# SCO6134 (Putative regulatory protein) in Streptomyces coelicolor [EIVDSVGTPTTR2]

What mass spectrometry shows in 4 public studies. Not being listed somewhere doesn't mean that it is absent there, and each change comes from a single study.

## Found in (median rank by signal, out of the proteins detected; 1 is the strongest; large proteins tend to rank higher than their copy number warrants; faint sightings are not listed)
• cultured cells; no. 1100 of 1900 (3 studies, 320 to 1300)

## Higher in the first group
• Streptomyces coelicolor colonies grown on SFM agar | strain 2H1I vs wild type | quantified only in 2H1I (n=3)
• Streptomyces coelicolor colonies grown on SFM agar | strain 9H1A vs wild type | quantified only in 9H1A (n=3)
• Streptomyces coelicolor A3(2) scbA deletion strains grown on solid 79NG medium | atrA overexpression vs empty vector, both in scbA deletion strain, 27 h | 1500× (n=3)